## TG O-18:1_16:0_18:1

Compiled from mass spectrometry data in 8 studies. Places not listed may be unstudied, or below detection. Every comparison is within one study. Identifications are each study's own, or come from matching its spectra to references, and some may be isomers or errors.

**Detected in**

* liver (Mus musculus)  3 studies
* right ventricle (Ovis aries)  2 studies
* whole body (Haemonchus contortus)  1 study
* HEK293 cells (Homo sapiens)  1 study
* bone (Homo sapiens)  1 study
* MIA PaCa-2 cells (Homo sapiens)  1 study
* C2C12 cells (Mus musculus)  1 study
* brown adipose tissue (Mus musculus)  1 study
* brain (Mus musculus)  1 study

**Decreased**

* Fads2 knockout vs wild type — liver of 8-10 week old male C57BL/6J mice — 2.8-fold (n=3)